**Curli production assembly/transport component CsgG (PA14_00570), Pseudomonas aeruginosa**

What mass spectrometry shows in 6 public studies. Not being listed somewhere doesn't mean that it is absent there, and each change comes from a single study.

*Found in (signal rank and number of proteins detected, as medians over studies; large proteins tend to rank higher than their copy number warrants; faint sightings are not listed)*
* cultured cells; #1100 of 2400 (5 studies, 650 to 2800)

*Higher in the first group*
* nutrient-replete growth vs 48 h nitrogen starvation [Pseudomonas aeruginosa UCBPP-PA14 cells in MOPS minimal medium]: 6.7-fold (n=4)
* 3 h vs 1 h of growth [Pseudomonas aeruginosa PA14 liquid cultures]: 4.7-fold (n=4)

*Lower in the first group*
* 10 h vs 1 h of growth [Pseudomonas aeruginosa PA14 liquid cultures]: 2.7-fold (n=4)